CAMPLR22A2D_LOCUS2465 (Cytochrome c domain-containing protein), Triticum aestivum

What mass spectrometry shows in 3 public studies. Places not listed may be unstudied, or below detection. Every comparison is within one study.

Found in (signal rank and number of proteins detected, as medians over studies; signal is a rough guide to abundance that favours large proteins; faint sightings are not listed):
- root — no. 220 of 6100 (1 study)
- leaf — no. 1100 of 4100 (1 study)
- wheat flour — no. 760 of 1900 (1 study)
- sourdough (microbial community with Triticum aestivum) — no. 1200 of 2500 (1 study)